## Rattus norvegicus Gfo/Idh/MocA-like oxidoreductase domain containing 2 (Gfod2)

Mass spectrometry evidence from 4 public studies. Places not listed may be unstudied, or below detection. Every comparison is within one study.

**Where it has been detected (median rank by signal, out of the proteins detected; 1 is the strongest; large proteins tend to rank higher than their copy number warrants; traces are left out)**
- oligodendrocyte precursor cells — #2000 of 3400 (1 study)
- trigeminal ganglion — #2900 of 4800 (1 study)
- neurointermediate lobe of pituitary — #4900 of 7400 (2 studies, 4500 to 5300)